# PA14_20900 Putative MFS transporter, Pseudomonas aeruginosa

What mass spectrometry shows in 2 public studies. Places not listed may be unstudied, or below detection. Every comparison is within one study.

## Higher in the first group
  Pseudomonas aeruginosa PA14 liquid cultures | 6 h vs 1 h of growth | 6.1x (n=4)
  Pseudomonas aeruginosa PA14 liquid cultures | 10 h vs 1 h of growth | 3.3x (n=4)

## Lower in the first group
  Pseudomonas aeruginosa UCBPP-PA14 cells in MOPS minimal medium | nutrient-replete growth vs 48 h nitrogen starvation | 3.8x (n=4)
  Pseudomonas aeruginosa PA14 liquid cultures | 3 h vs 1 h of growth | 2.2x (n=4)